# Danio rerio prdx1 – Peroxiredoxin-1

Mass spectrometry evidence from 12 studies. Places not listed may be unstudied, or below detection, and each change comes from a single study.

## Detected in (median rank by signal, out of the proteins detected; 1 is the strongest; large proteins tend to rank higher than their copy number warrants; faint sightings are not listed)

• PAC2 cells [rank 36 of 6400 (1 study)]
• endothelial cells [rank 62 of 2000 (1 study)]
• gut [rank 66 of 480 (1 study)]
• liver [rank 260 of 5200 (1 study)]
• sperm [rank 400 of 4700 (1 study)]
• testis [rank 230 of 1100 (1 study)]
• larval trunk [rank 630 of 5700 (1 study)]
• embryo [rank 560 of 2700 (2 studies, 90 to 1000)]
• eye [rank 740 of 2700 (1 study)]
• atrium [rank 1800 of 5300 (1 study)]
• larva [rank 930 of 1300 (1 study)]
• ventricle [rank 2600 of 5000 (1 study)]

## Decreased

• deyolked whole zebrafish larvae; eif2b3 knockout vs wild type: 1.8-fold (n=3)